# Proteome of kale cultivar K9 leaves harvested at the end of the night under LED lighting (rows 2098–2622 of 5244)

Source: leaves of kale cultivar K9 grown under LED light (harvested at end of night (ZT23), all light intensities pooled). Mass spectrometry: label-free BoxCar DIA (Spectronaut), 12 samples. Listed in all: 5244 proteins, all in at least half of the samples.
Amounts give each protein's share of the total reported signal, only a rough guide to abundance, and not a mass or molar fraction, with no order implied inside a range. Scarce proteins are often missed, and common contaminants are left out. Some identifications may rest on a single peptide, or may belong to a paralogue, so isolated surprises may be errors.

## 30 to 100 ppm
- A0A0D2ZRE3, GDP-L-fucose synthase
- A0A0D2ZRE4, Nascent polypeptide-associated complex subunit beta
- A0A0D2ZRQ9, Str_synth domain-containing protein
- A0A0D2ZRT1, CN hydrolase domain-containing protein
- A0A0D2ZS62, Ribosomal RNA-processing protein 40
- A0A0D2ZSM4, ZF-HD dimerization-type domain-containing protein
- A0A0D2ZT22, Uncharacterized protein
- A0A0D2ZT28, DNA ligase
- A0A0D2ZTG4, Nop domain-containing protein
- A0A0D2ZTY4, Glutathione transferase
- A0A0D2ZUZ6, Peptidase_S26 domain-containing protein
- A0A0D2ZV11, Protein PALE CRESS, chloroplastic
- A0A0D2ZVR8, Uncharacterized protein
- A0A0D2ZWP0, Disease resistance R13L4/SHOC-2-like LRR domain-containing protein
- A0A0D2ZYR2, DHHA1 domain-containing protein
- A0A0D3A176, Formamidase
- A0A0D3A192, Myb-like domain-containing protein
- A0A0D3A1I3, AB hydrolase-1 domain-containing protein
- A0A0D3A1J0, AT4G36440-like protein
- A0A0D3A1L0, NYN domain-containing protein
- A0A0D3A1X3, Amidophosphoribosyltransferase
- A0A0D3A212, 4-hydroxy-3-methylbut-2-enyl diphosphate reductase
- A0A0D3A234, G-patch domain-containing protein
- A0A0D3A2A3, Eukaryotic translation initiation factor 3 subunit K
- A0A0D3A2I0, La protein 1
- A0A0D3A2W1, Protein kinase domain-containing protein
- A0A0D3A2W3, Selenoprotein H
- A0A0D3A2W6, Uncharacterized protein
- A0A0D3A3S7, Single-stranded DNA binding protein Ssb-like OB fold domain-containing protein
- A0A0D3A3T5, PPM-type phosphatase domain-containing protein
- A0A0D3A427, Protease Do-like 5, chloroplastic
- A0A0D3A4I5, MPN domain-containing protein
- A0A0D3A4V0, Riboflavin kinase
- A0A0D3A4W1, PKS_ER domain-containing protein
- A0A0D3A4Y5, PseudoU_synth_2 domain-containing protein
- A0A0D3A560, ER membrane protein complex subunit 3
- A0A0D3A585, TPR_REGION domain-containing protein
- A0A0D3A5U8, DUF538 domain-containing protein
- A0A0D3A664, Protein-methionine-S-oxide reductase
- A0A0D3A6Z6, PHB domain-containing protein
- A0A0D3A8A6, Protein kinase domain-containing protein
- A0A0D3A8V7, Bacterial surface antigen (D15) domain-containing protein
- A0A0D3A973, S1 motif domain-containing protein
- A0A0D3AB38, Glycoside hydrolase family 31 N-terminal domain-containing protein
- A0A0D3AB54, DLH domain-containing protein
- A0A0D3ABW3, DUF2470 domain-containing protein
- A0A0D3ABW7, SAICAR synthetase
- A0A0D3ACP8, H15 domain-containing protein
- A0A0D3ADG3, Lectin_legB domain-containing protein
- A0A0D3ADS4, Subtilisin-like protease
- A0A0D3ADV5, Beta-galactosidase
- A0A0D3AF16, Protein RETICULATA-RELATED 3, chloroplastic
- A0A0D3AF17, NADH dehydrogenase [ubiquinone] 1 alpha subcomplex subunit 1
- A0A0D3AF41, GOLD domain-containing protein
- A0A0D3AF94, Thioredoxin domain-containing protein
- A0A0D3AFP2, MADS-box domain-containing protein
- A0A0D3AFU1, Cysteine synthase
- A0A0D3AFY5, Protein kinase domain-containing protein
- A0A0D3AG17, Hexosyltransferase
- A0A0D3AG41, Starch synthase, chloroplastic/amyloplastic
- A0A0D3AG58, Inositol hexakisphosphate and diphosphoinositol-pentakisphosphate kinase
- A0A0D3AHG0, DNA/pantothenate metabolism flavoprotein C-terminal domain-containing protein
- A0A0D3AHJ4, DUF4005 domain-containing protein
- A0A0D3AHS7, DUF668 domain-containing protein
- A0A0D3AHT2, ACT domain-containing protein ACR
- A0A0D3AHU4, Coatomer subunit delta
- A0A0D3AHX2, MPN domain-containing protein
- A0A0D3AI72, Alpha-galactosidase
- A0A0D3AIH3, ER membrane protein complex subunit 4
- A0A0D3AII6, Homeobox domain-containing protein
- A0A0D3AIM7, ENTH domain-containing protein
- A0A0D3AIU5, Cytochrome b-c1 complex subunit Rieske, mitochondrial
- A0A0D3AIY1, Translocon-associated protein subunit beta
- A0A0D3AJM9, anthranilate phosphoribosyltransferase
- A0A0D3AJX8, NTP_transferase domain-containing protein
- A0A0D3AK11, Chaperonin-like RbcX protein
- A0A0D3AK59, Uncharacterized protein
- A0A0D3AK73, Germin-like protein
- A0A0D3AK77, Copper transporter
- A0A0D3ALC7, Ubiquitin-like domain-containing protein
- A0A0D3AMW7, Aminotran_1_2 domain-containing protein
- A0A0D3ANP5, Urease
- A0A0D3APQ6, Transmembrane protein 214-A
- A0A0D3AQQ4, Lon N-terminal domain-containing protein
- A0A0D3AQW7, Uncharacterized protein
- A0A0D3AQY6, Uncharacterized protein
- A0A0D3ARG0, Glutathione S-transferase
- A0A0D3ARX5, Phosphoribulokinase/uridine kinase domain-containing protein
- A0A0D3AS50, Methyltransferase
- A0A0D3ASA5, CTP synthase
- A0A0D3AST8, ULP_PROTEASE domain-containing protein
- A0A0D3ATF9, Allene oxide synthase
- A0A0D3AU06, UDP-N-acetylglucosamine pyrophosphorylase
- A0A0D3AUF2, Lipase_GDSL domain-containing protein
- A0A0D3AUN3, MHD domain-containing protein
- A0A0D3AV90, NAD(P)H dehydrogenase subunit CRR3, chloroplastic
- A0A0D3AVJ2, TIP120 domain-containing protein
- A0A0D3AVK9, Phytocyanin domain-containing protein
- A0A0D3AW42, AAA domain-containing protein
- A0A0D3AW69, Succinate dehydrogenase [ubiquinone] iron-sulfur subunit, mitochondrial
- A0A0D3AXB3, Ribosomal_L18e/L15P domain-containing protein
- A0A0D3AXI4, UMP-CMP kinase
- A0A0D3AXN1, DUF642 domain-containing protein
- A0A0D3AY51, RNA helicase
- A0A0D3AY78, Ribulose-phosphate 3-epimerase
- A0A0D3AYH3, 4-coumarate--CoA ligase
- A0A0D3AZP7, K Homology domain-containing protein
- A0A0D3B0A9, Histone deacetylation protein Rxt3
- A0A0D3B0H7, 14_3_3 domain-containing protein
- A0A0D3B0J6, Transmembrane 9 superfamily member
- A0A0D3B0Y1, Auxin-responsive GH3 family protein
- A0A0D3B154, Isocitrate dehydrogenase
- A0A0D3B163, HMA domain-containing protein
- A0A0D3B1R8, H/ACA ribonucleoprotein complex subunit
- A0A0D3B1S4, ATP-diphosphatase
- A0A0D3B1X2, ATP-dependent (S)-NAD(P)H-hydrate dehydratase
- A0A0D3B216, NAD(+) diphosphatase
- A0A0D3B2B4, Zinc finger ZPR1-type domain-containing protein
- A0A0D3B2V7, WD_REPEATS_REGION domain-containing protein
- A0A0D3B343, Asparagine--tRNA ligase
- A0A0D3B3I1, NAD(P)H dehydrogenase (quinone)
- A0A0D3B407, 4a-hydroxytetrahydrobiopterin dehydratase
- A0A0D3B416, Rubredoxin-like domain-containing protein
- A0A0D3B4B4, Uncharacterized protein
- A0A0D3B4C4, Uncharacterized protein
- A0A0D3B4F5, tRNA(His) guanylyltransferase
- A0A0D3B4I2, CTP_transf_like domain-containing protein
- A0A0D3B4V3, Uncharacterized protein
- A0A0D3B545, EF-hand domain-containing protein
- A0A0D3B5H6, Uncharacterized protein
- A0A0D3B5Y2, Coronatine-insensitive 1
- A0A0D3B694, S-formylglutathione hydrolase
- A0A0D3B6J9, Signal recognition particle 14 kDa protein
- A0A0D3B734, RNA helicase
- A0A0D3B7B7, Vesicle-fusing ATPase
- A0A0D3B7F8, RPN13_C domain-containing protein
- A0A0D3B7W5, GFO_IDH_MocA domain-containing protein
- A0A0D3B7Y4, Protein phosphatase methylesterase 1
- A0A0D3B824, TPR_REGION domain-containing protein
- A0A0D3B898, Monocopper oxidase-like protein SKU5
- A0A0D3B931, Mitochondrial carrier protein
- A0A0D3B9F1, 14_3_3 domain-containing protein
- A0A0D3B9X2, AMP-binding domain-containing protein
- A0A0D3BA08, Peptidyl-prolyl cis-trans isomerase
- A0A0D3BAB7, RAB6-interacting golgin
- A0A0D3BAL8, DNA topoisomerase (ATP-hydrolyzing)
- A0A0D3BAN9, Clathrin heavy chain
- A0A0D3BAV7, Ribosomal_S7 domain-containing protein
- A0A0D3BBK7, MAR-binding filament-like protein 1-1
- A0A0D3BBS5, S-adenosylmethionine synthase
- A0A0D3BCF7, Ubiquitin carboxyl-terminal hydrolase
- A0A0D3BCR0, RNA polymerase subunit H/Rpb5 C-terminal domain-containing protein
- A0A0D3BD28, Aldedh domain-containing protein
- A0A0D3BDC7, Eukaryotic translation initiation factor 4C
- A0A0D3BDH4, aconitate hydratase
- A0A0D3BDL2, MIF4G domain-containing protein
- A0A0D3BDP1, EGF-like domain-containing protein
- A0A0D3BDZ0, DNA helicase
- A0A0D3BE20, UBC core domain-containing protein
- A0A0D3BE79, LysM domain-containing protein
- A0A0D3BEZ4, Thionin-like protein
- A0A0D3BF28, Fn3_like domain-containing protein
- A0A0D3BF78, 1-phosphatidylinositol 4-kinase
- A0A0D3BFD9, Glutamate-1-semialdehyde 2,1-aminomutase
- A0A0D3BFE6, CBFD_NFYB_HMF domain-containing protein
- A0A0D3BFM5, Peroxin-14
- A0A0D3BFY2, Signal recognition particle subunit SRP68
- A0A0D3BG19, NAC domain-containing protein
- A0A0D3BG92, Abhydrolase_3 domain-containing protein
- A0A0D3BGL7, non-specific serine/threonine protein kinase
- A0A0D3BH00, Uncharacterized protein
- A0A0D3BH73, DUF1350 domain-containing protein
- A0A0D3BHF8, ADF-H domain-containing protein
- A0A0D3BI08, Peptidyl-prolyl cis-trans isomerase
- A0A0D3BI22, N-acetyltransferase domain-containing protein
- A0A0D3BIA8, T-complex protein 1 subunit epsilon
- A0A0D3BID2, NTF2 domain-containing protein
- A0A0D3BIS3, Alba domain-containing protein
- A0A0D3BJ03, Pyruvate dehydrogenase E1 component subunit beta
- A0A0D3BJ59, RRM domain-containing protein
- A0A0D3BJ97, Peptidyl-prolyl cis-trans isomerase
- A0A0D3BJC4, V-type proton ATPase subunit a
- A0A0D3BJQ7, NAD(P)H dehydrogenase subunit M
- A0A0D3BK01, Nucleolar protein 6
- A0A0D3BLL9, Carbonic anhydrase
- A0A0D3BLP3, Pectinesterase
- A0A0D3BLQ0, GCK domain-containing protein
- A0A0D3BLU6, Cytochrome b-c1 complex subunit 7
- A0A0D3BMS6, 3-deoxy-manno-octulosonate cytidylyltransferase
- A0A0D3BMX9, Lactamase_B domain-containing protein
- A0A0D3BN22, Proteasome-associated protein ECM29 homolog
- A0A0D3BNY6, tRNA-binding domain-containing protein
- A0A0D3BPE8, Serine/threonine-protein phosphatase 5
- A0A0D3BPG1, Pribosyltran domain-containing protein
- A0A0D3BPH7, Aconitase_C domain-containing protein
- A0A0D3BPQ8, DUF946 domain-containing protein
- A0A0D3BPZ8, Nsp1_C domain-containing protein
- A0A0D3BQ71, Remorin C-terminal domain-containing protein
- A0A0D3BQA5, S1 motif domain-containing protein
- A0A0D3BQU6, Non-specific lipid-transfer protein
- A0A0D3BRA0, RRM domain-containing protein
- A0A0D3BRD2, Cytochrome b561 domain-containing protein
- A0A0D3BRD6, Xyloglucan endotransglucosylase/hydrolase
- A0A0D3BSE6, Carboxypeptidase
- A0A0D3BT65, Poly [ADP-ribose] polymerase
- A0A0D3BTJ1, Tubulin-specific chaperone A
- A0A0D3BTQ9, DYW_deaminase domain-containing protein
- A0A0D3BTU0, Uncharacterized protein
- A0A0D3BTW0, 3-oxoacyl-[acyl-carrier-protein] reductase
- A0A0D3BU30, ULP_PROTEASE domain-containing protein
- A0A0D3BUE3, Ribosomal protein
- A0A0D3BUL0, Argonaute 4
- A0A0D3BUP8, DUF4101 domain-containing protein
- A0A0D3BVC8, CTLH domain-containing protein
- A0A0D3BVI8, Dolichyl-diphosphooligosaccharide--protein glycosyltransferase subunit 3B
- A0A0D3BW33, non-specific serine/threonine protein kinase
- A0A0D3BWG2, Cysteine synthase
- A0A0D3BWT8, Cysteine synthase
- A0A0D3BXF1, 50S ribosomal protein 5, chloroplastic
- A0A0D3BXL6, HMA domain-containing protein
- A0A0D3BXM5, Uncharacterized protein
- A0A0D3BXX9, Uncharacterized protein
- A0A0D3BYK1, Dihydrolipoamide acetyltransferase component of pyruvate dehydrogenase complex
- A0A0D3BYS1, Protein transport protein SEC23
- A0A0D3BYS5, COP9 signalosome complex subunit 8
- A0A0D3BYV0, Serine hydroxymethyltransferase
- A0A0D3BYX5, Methionyl-tRNA synthetase
- A0A0D3BYY1, PG_binding_1 domain-containing protein
- A0A0D3BZ09, 3-hydroxyisobutyryl-CoA hydrolase
- A0A0D3BZ57, Transmembrane 9 superfamily member
- A0A0D3BZJ3, Pyridoxal kinase
- A0A0D3BZQ3, Cysteinyl-tRNA synthetase
- A0A0D3C030, PDZ_3 domain-containing protein
- A0A0D3C090, Glycerol-3-phosphate dehydrogenase
- A0A0D3C0W4, Chloride channel protein
- A0A0D3C0Z2, Uncharacterized protein
- A0A0D3C169, Peroxidase
- A0A0D3C1J0, Uncharacterized protein
- A0A0D3C1N3, Aspartate aminotransferase
- A0A0D3C1N7, 50S ribosomal protein L35
- A0A0D3C2S9, AAA domain-containing protein
- A0A0D3C2T7, Ionotropic glutamate receptor C-terminal domain-containing protein
- A0A0D3C428, GBF-interacting protein 1 N-terminal domain-containing protein
- A0A0D3C445, cobW domain-containing protein
- A0A0D3C5M2, Methyltransf_11 domain-containing protein
- A0A0D3C5V0, Ferritin
- A0A0D3C6F2, Cytochrome P450
- A0A0D3C6Q7, Fumarate hydratase
- A0A0D3C6T0, PlsC domain-containing protein
- A0A0D3C7L3, Aldo_ket_red domain-containing protein
- A0A0D3C7N7, Protein MITOFERRINLIKE 1, chloroplastic
- A0A0D3C7Q8, Uncharacterized protein
- A0A0D3C7R8, Peroxidase
- A0A0D3C825, Acyl-coenzyme A oxidase
- A0A0D3C853, H15 domain-containing protein
- A0A0D3C865, Chloroplast inner envelope protein
- A0A0D3C8A4, 3-oxoacyl-[acyl-carrier-protein] reductase
- A0A0D3C8D7, Cation_ATPase_N domain-containing protein
- A0A0D3C8G4, Vacuolar protein sorting-associated protein 41 homolog
- A0A0D3C8L7, MFS domain-containing protein
- A0A0D3C8M2, CBS domain-containing protein
- A0A0D3CA35, RRM domain-containing protein
- A0A0D3CAH7, WD_REPEATS_REGION domain-containing protein
- A0A0D3CB19, OBG-type G domain-containing protein
- A0A0D3CBF5, Ubiquinone biosynthesis protein
- A0A0D3CBV7, Peptidylprolyl isomerase
- A0A0D3CC24, VHS domain-containing protein
- A0A0D3CCC5, Phospho-2-dehydro-3-deoxyheptonate aldolase
- A0A0D3CCK0, MPN domain-containing protein
- A0A0D3CCR6, Nfu_N domain-containing protein
- A0A0D3CCV4, AD domain-containing protein
- A0A0D3CD87, Glutaminyl-tRNA synthetase
- A0A0D3CDI4, Methyltransferase
- A0A0D3CDX6, Plastid-encoded RNA polymerase subunit alpha
- A0A0D3CE80, Uncharacterized protein
- A0A0D3CGJ2, Lipase_GDSL domain-containing protein
- A0A0D3CGS6, Glycerol-3-phosphate acyltransferase, chloroplastic
- A0A0D3CGX0, Phosphoribosyl-AMP cyclohydrolase
- A0A0D3CHZ1, Ubiquitin carboxyl-terminal hydrolase
- A0A0D3CI28, AP2/ERF domain-containing protein
- A0A0D3CI42, 50S ribosomal protein L18
- A0A0D3CID1, Fn3_like domain-containing protein
- A0A0D3CJ11, T-complex protein 1 subunit delta
- A0A0D3CJL7, PGM_PMM_I domain-containing protein
- A0A0D3CJM5, Lipase_GDSL domain-containing protein
- A0A0D3CK30, Non-specific serine/threonine protein kinase
- A0A0D3CKH8, Beta-galactosidase
- A0A0D3CKI3, PRA1 family protein
- A0A0D3CKV5, Cysteine proteinase inhibitor
- A0A0D3CKW1, Uncharacterized protein
- A0A0D3CKY1, LRRNT_2 domain-containing protein
- A0A0D3CL70, J domain-containing protein
- A0A0D3CL75, Eukaryotic translation initiation factor 3 subunit G
- A0A0D3CLX0, Carboxypeptidase
- A0A0D3CM21, Cation_ATPase_N domain-containing protein
- A0A0D3CM23, DOMON domain-containing protein
- A0A0D3CM52, Protein transport protein Sec24-like At3g07100
- A0A0D3CMM8, Uncharacterized protein
- A0A0D3CMT2, Beta_elim_lyase domain-containing protein
- A0A0D3CN45, NADH dehydrogenase [ubiquinone] 1 alpha subcomplex subunit 12
- A0A0D3CN97, Auxin transport protein BIG
- A0A0D3CND1, Usp domain-containing protein
- A0A0D3CNH8, Carboxypeptidase
- A0A0D3CNY0, Protein DETOXIFICATION
- A0A0D3CP94, DNA-binding protein At1g48610
- A0A0D3CPJ6, 3-oxoacyl-[acyl-carrier-protein] reductase
- A0A0D3CPS5, Pseudouridine-5'-phosphate glycosidase
- A0A0D3CPX2, Chlororespiratory reduction 41
- A0A0D3CQ74, protein disulfide-isomerase
- A0A0D3CQA2, Coatomer subunit beta'
- A0A0D3CQB1, TSK-associating protein 1-like
- A0A0D3CQF8, Signal peptidase I
- A0A0D3CSM0, Peptidase_S9 domain-containing protein
- A0A0D3CSQ5, Aminotran_1_2 domain-containing protein
- A0A0D3CSW8, Ubiquitin receptor RAD23
- A0A0D3CT28, BIG2 domain-containing protein
- A0A0D3CTI4, CBS domain-containing protein
- A0A0D3CTN5, Diaminopimelate epimerase
- A0A0D3CU35, HMA domain-containing protein
- A0A0D3CU44, PKS_ER domain-containing protein
- A0A0D3CU91, Str_synth domain-containing protein
- A0A0D3CUQ5, FBD domain-containing protein
- A0A0D3CUT2, Uncharacterized protein
- A0A0D3CV69, BTB domain-containing protein
- A0A0D3CVB6, RING-type E3 ubiquitin transferase
- A0A0D3CVC7, Cytochrome c oxidase subunit 5C
- A0A0D3CVH0, WD_REPEATS_REGION domain-containing protein
- A0A0D3CW25, J domain-containing protein
- A0A0D3CWX9, Nascent polypeptide-associated complex subunit beta
- A0A0D3CX57, CRAL-TRIO domain-containing protein
- A0A0D3CX93, Exocyst complex component Sec6
- A0A0D3CY16, Protein HHL1, chloroplastic
- A0A0D3CYE9, Methionyl-tRNA formyltransferase
- A0A0D3CYK6, HEAT repeat-containing protein 5B
- A0A0D3CZE6, PHB domain-containing protein
- A0A0D3CZT1, UDP-glucose:glycoprotein glucosyltransferase
- A0A0D3CZY1, Protein kinase domain-containing protein
- A0A0D3D061, NAD(P)-bd_dom domain-containing protein
- A0A0D3D099, DUF1995 domain-containing protein
- A0A0D3D0E3, Thaumatin-like protein
- A0A0D3D0I8, Phosphopyruvate hydratase
- A0A0D3D0X2, WAT1-related protein
- A0A0D3D123, Uncharacterized protein
- A0A0D3D1L3, all-trans-nonaprenyl-diphosphate synthase [geranylgeranyl-diphosphatespecific]
- A0A0D3D1M3, Folate gamma-glutamyl hydrolase
- A0A0D3D1P1, Bulb-type lectin domain-containing protein
- A0A0D3D1Z9, 3-isopropylmalate dehydrogenase
- A0A0D3D208, H(+)-exporting diphosphatase
- A0A0D3D289, Shikimate O-hydroxycinnamoyltransferase
- A0A0D3D2A0, Succinate--CoA ligase
- A0A0D3D2G7, Phosphotransferase
- A0A0D3D2K0, Ribosomal_L28e domain-containing protein
- A0A0D3D3F3, ANK_REP_REGION domain-containing protein
- A0A0D3D3T1, Coatomer subunit gamma
- A0A0D3D418, RPOLD domain-containing protein
- A0A0D3D441, RING-type domain-containing protein
- A0A0D3D461, DNA-directed RNA polymerase
- A0A0D3D632, DUF295 domain-containing protein
- A0A0D3D728, Carbonic anhydrase
- A0A0D3D751, Ribosomal_L18e/L15P domain-containing protein
- A0A0D3D757, Bet_v_1 domain-containing protein
- A0A0D3D7E9, PPM-type phosphatase domain-containing protein
- A0A0D3D7Q5, Helicase ATP-binding domain-containing protein
- A0A0D3D7Z0, Uncharacterized protein
- A0A0D3D8J5, Nuclear pore complex protein NUP205
- A0A0D3D8S0, S-(hydroxymethyl)glutathione dehydrogenase
- A0A0D3D8V5, Nuclear cap-binding protein subunit 2
- A0A0D3D913, DNA helicase
- A0A0D3D914, Ycf3-interacting protein 1, chloroplastic
- A0A0D3D9L0, Arf-GAP domain-containing protein
- A0A0D3D9R0, Lon protease homolog 2, peroxisomal
- A0A0D3D9W0, Cysteine proteinase inhibitor
- A0A0D3D9Y1, Protein kinase domain-containing protein
- A0A0D3DAE2, TIP120 domain-containing protein
- A0A0D3DB73, Uridine kinase
- A0A0D3DBB5, Uncharacterized protein
- A0A0D3DBE7, ABC transporter B family member 19
- A0A0D3DBS9, Gnk2-homologous domain-containing protein
- A0A0D3DC90, BCNT-C domain-containing protein
- A0A0D3DCE0, Xpo1 domain-containing protein
- A0A0D3DCE9, Glutathione synthetase
- A0A0D3DCL5, Flap endonuclease 1
- A0A0D3DD88, SLH domain-containing protein
- A0A0D3DDA5, XS domain-containing protein
- A0A0D3DDB5, LRRNT_2 domain-containing protein
- A0A0D3DDQ9, ADP-ribosylation factor-like protein 8A
- A0A0D3DE72, UBX domain-containing protein
- A0A0D3DEQ5, Arf-GAP domain-containing protein
- A0A0D3DFI6, Dihydroorotase
- A0A0D3DG25, Clp R domain-containing protein
- A0A0D3DG42, Cytochrome b561 domain-containing protein
- A0A0D3DG52, S10_plectin domain-containing protein
- A0A0D3DGT1, Methyltransf_11 domain-containing protein
- A0A0D3DGZ3, FGGY carbohydrate kinase domain-containing protein
- A0A0D3DHC4, L-ascorbate peroxidase
- A0A0D3DHN9, Glucan endo-1,3-beta-D-glucosidase
- A0A0D3DHQ0, 40S ribosomal protein S3a
- A0A0D3DHT9, ANK_REP_REGION domain-containing protein
- A0A0D3DHU4, Large ribosomal subunit protein uL11m
- A0A0D3DHX4, Senescence domain-containing protein
- A0A0D3DIA9, Coatomer alpha subunit C-terminal domain-containing protein
- A0A0D3DIL4, GST N-terminal domain-containing protein
- A0A0D3DJ89, RanBD1 domain-containing protein
- A0A0D3DJT5, Protein kinase domain-containing protein
- A0A0D3DK30, WPP domain-containing protein
- A0A0D3DLE3, Uncharacterized protein
- A0A0D3DLP4, Methanethiol oxidase
- A0A0D3DM81, Smr domain-containing protein
- A0A0D3DMI2, Uncharacterized protein
- A0A0D3DMV0, ABC transporter B family member 28
- A0A0D3DNG4, Succinate dehydrogenase subunit 6, mitochondrial
- A0A0D3DNR4, Usp domain-containing protein
- A0A0D3DPZ3, Aminotran_1_2 domain-containing protein
- A0A0D3DQJ3, Alba domain-containing protein
- A0A0D3DR67, Uncharacterized protein
- A0A0D3DRA4, Uncharacterized protein
- A0A0D3DSW4, Aldo_ket_red domain-containing protein
- A0A0D3DSY8, FKBP12-interacting protein of 37 kDa
- A0A0D3DTK8, TPR_REGION domain-containing protein
- A0A0D3DUU2, Aquaporin
- A0A0D3DUY5, DUF4079 domain-containing protein
- A0A0D3DV29, Carbohydrate-binding-like fold protein
- A0A0D3DVB6, Ferrochelatase
- A0A0D3DVB7, Uroporphyrinogen-III synthase
- A0A0D3DVN1, Uncharacterized protein
- A0A0D3DVU9, Polyadenylate-binding protein
- A0A0D3DWB9, Clathrin light chain
- A0A0D3DWC6, Aminotran_1_2 domain-containing protein
- A0A0D3DWF6, Profilin
- A0A0D3DXN8, Glyceraldehyde-3-phosphate dehydrogenase
- A0A0D3DXT9, Flavin-containing monooxygenase
- A0A0D3DY23, Eukaryotic translation initiation factor 3 subunit H
- A0A0D3DY94, LRRcap domain-containing protein
- A0A0D3DYC5, Amidase domain-containing protein
- A0A0D3DYM9, RanBD1 domain-containing protein
- A0A0D3DZA7, Translocase of chloroplast
- A0A0D3DZG7, ATPase 106312301
- A0A0D3DZH2, SEC7 domain-containing protein
- A0A0D3DZH8, CCR4-Not complex component Not1 C-terminal domain-containing protein
- A0A0D3DZI0, PCI domain-containing protein
- A0A0D3DZI6, Fatty acid hydroxylase domain-containing protein
- A0A0D3DZM0, Cytochrome P450
- A0A0D3DZR9, Rhodanese domain-containing protein
- A0A0D3E034, Glutathione transferase
- A0A0D3E0L4, 60S ribosomal protein L34
- A0A0D3E114, Nop domain-containing protein
- A0A0D3E172, Threonyl-tRNA synthetase
- A0A0D3E266, Fn3_like domain-containing protein
- A0A0D3E2B8, ZF-HD dimerization-type domain-containing protein
- A0A0D3E2D8, Cysteine desulfurase
- A0A0D3E2U8, Malic enzyme
- A0A0D3E3S9, Sod_Cu domain-containing protein
- A0A0D3E5B4, 1,4-dihydroxy-2-naphthoyl-CoA synthase
- A0A0D3E7P7, ANK_REP_REGION domain-containing protein
- A0A0D3EA70, PfkB domain-containing protein
- A0A0D3EAE7, S10_plectin domain-containing protein
- A0A0D3EAQ1, Vacuolar protein sorting-associated protein 26A
- A0A0D3EB54, Tryptophan synthase
- A0A0D3EB65, RRM domain-containing protein
- A0A0D3ECA9, DUF7906 domain-containing protein
- A0A0D3ECD7, E3 ubiquitin-protein ligase listerin
- A0A0D3ECD8, 40S ribosomal protein S4
- A0A0D3ECM4, Protein kinase domain-containing protein
- A0A0D3ECS0, Oxysterol-binding protein
- A0A0D3EDB2, AP-2 complex subunit alpha
- A0A0D3EDC5, Alkaline/neutral invertase
- A0A0D3EDN2, CCT-beta
- A0A0D3EDP5, PMEI domain-containing protein
- A0A0D3EEE2, CCR4-NOT transcription complex subunit 11
- A0A0D3EEU7, Glutathione transferase
- A0A0D3EF13, UDP-arabinopyranose mutase
- A0A0D3EF60, Phenylalanyl-tRNA synthetase beta subunit
- A0A0D3EFB4, U-box domain-containing protein
- A0A0D3EFM3, Translocon-associated protein subunit beta
- A0A0D3EFU0, Coiled-coil domain-containing protein SCD2
- A0A0D3EFW5, Selenoprotein O
- A0A0D3EG09, RRM domain-containing protein
- A0A0D3EG41, Oxidored_q6 domain-containing protein
- A0A0D3EGT6, ATP-dependent RNA helicase
- A0A0D3EGT7, Protein kinase domain-containing protein
- A0A0D3EGT8, EF-hand domain-containing protein
- A0A0D3EGW2, Carboxypeptidase
- A0A0D3EHL2, POTRA domain-containing protein
- A0A0D3EHZ7, Phosphoglycerate mutase family protein
- A0A0D3EI34, C2H2-type domain-containing protein
- A0A0D3EI50, Exocyst subunit Exo70 family protein
- GATA, Glutamyl-tRNA(Gln) amidotransferase subunit A, chloroplastic/mitochondrial
- NBP35, Cytosolic Fe-S cluster assembly factor NBP35

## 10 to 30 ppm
- A0A0D3A2P1, Uncharacterized protein
- A0A0D3A467, Rho_N domain-containing protein
- A0A0D3A637, ThiF domain-containing protein
- A0A0D3AEG6, 40S ribosomal protein S14
- A0A0D3AEK1, Superoxide dismutase
- A0A0D3AF20, Phosphoinositide phospholipase C
- A0A0D3AKG8, Ribosomal protein
- A0A0D3AUX5, HABP4_PAI-RBP1 domain-containing protein
- A0A0D3AYX0, NPH3 domain-containing protein
- A0A0D3AZW2, Anthranilate synthase
- A0A0D3B004, exoribonuclease II
- A0A0D3B0I6, Peptidase_M3 domain-containing protein
- A0A0D3B637, Protein kinase domain-containing protein
- A0A0D3BDK4, Carboxypeptidase
- A0A0D3BEN4, Xyloglucan endotransglucosylase/hydrolase
- A0A0D3BET0, 14_3_3 domain-containing protein
- A0A0D3BFI2, Metallophos domain-containing protein
- A0A0D3BJQ8, Uncharacterized protein
- A0A0D3BJT6, N-acetyltransferase domain-containing protein
- A0A0D3BL44, Aminotran_1_2 domain-containing protein
- A0A0D3BNP5, Pectin acetylesterase
- A0A0D3BXS5, PsbP domain-containing protein
- A0A0D3CS06, LRRNT_2 domain-containing protein
- A0A0D3CZ08, 30S ribosomal protein 3, chloroplastic
- A0A0D3D0B6, Trypsin inhibitor
- A0A0D3D1C4, Uncharacterized protein
- A0A0D3DD33, Probable 6-phosphogluconolactonase
- A0A0D3DE87, 1-deoxy-D-xylulose-5-phosphate synthase
- A0A0D3DJM1, RRM domain-containing protein
- A0A0D3DQ29, D-3-phosphoglycerate dehydrogenase
- A0A0D3DTU3, RNA polymerase subunit H/Rpb5 C-terminal domain-containing protein
- A0A0D3DY28, PPDK_N domain-containing protein
- A0A0D3DZ65, Methylcrotonoyl-CoA carboxylase subunit alpha, mitochondrial
- A0A0D3E012, AB hydrolase-1 domain-containing protein
- A0A0D3E832, NADH:ubiquinone reductase (non-electrogenic)
- A0A0D3EA59, Peptidase_M48 domain-containing protein
- A0A0D3EGH6, 40S ribosomal protein S6